SM 14:2;O2/20:0

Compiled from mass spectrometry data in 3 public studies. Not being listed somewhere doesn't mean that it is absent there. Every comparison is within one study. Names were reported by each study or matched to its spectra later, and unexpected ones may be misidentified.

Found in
- A549 cells (Homo sapiens): 1 study
- A549 cells (Homo sapiens with Rickettsia parkeri): 1 study
- eye (Mus musculus): 1 study
- kidney (Mus musculus): 1 study
- skeletal muscle (Mus musculus): 1 study
- testis (Mus musculus): 1 study
- ear skin (Mus musculus): 1 study